St8sia6 Alpha-2,8-sialyltransferase 8F, Mus musculus

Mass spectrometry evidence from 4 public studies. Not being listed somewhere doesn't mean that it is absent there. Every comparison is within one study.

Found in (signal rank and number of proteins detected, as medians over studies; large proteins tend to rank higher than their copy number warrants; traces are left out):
  sperm [no. 2100 of 4200 (1 study)]

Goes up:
  anti-IgM + anti-CD40 (40 h) vs naive — B cells purified from lymph nodes of adult C57BL/6 mice — quantified only in IgM + CD40 (n=3)

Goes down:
  TLR9 ligand added vs none, in Rock1 knockout B cells stimulated with anti-IgM and anti-CD40 — splenic CD23+ B cells from mice, purified and stimulated in vitro — 1.3× (n=4)
  48 h of epiblast-like cell induction vs untreated — mouse embryonic stem cells (E14TG2a) differentiated towards epiblast-like cells — quantified only in 0 min (n=4)
  72 h of epiblast-like cell induction vs untreated — mouse embryonic stem cells (E14TG2a) differentiated towards epiblast-like cells — quantified only in 0 min (n=4)